Title: LOC100274119 Aspartate aminotransferase in Zea mays

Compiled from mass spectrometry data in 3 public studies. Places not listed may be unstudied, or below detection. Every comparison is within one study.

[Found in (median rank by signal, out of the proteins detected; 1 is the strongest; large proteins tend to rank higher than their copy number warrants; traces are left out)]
* leaf  rank 670 of 1500 (3 studies, 380 to 790)
* root  rank 690 of 1000 (1 study)

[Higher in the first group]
* PEG osmotic stress vs control in tolerant line [leaves of popcorn maize seedlings of the osmotic-tolerant inbred line 1824-2]: 1.9× (n=3)
* PEG osmotic stress vs control in sensitive line [leaves of popcorn maize seedlings of the osmotic-sensitive inbred line 1877-3]: 1.6× (n=3)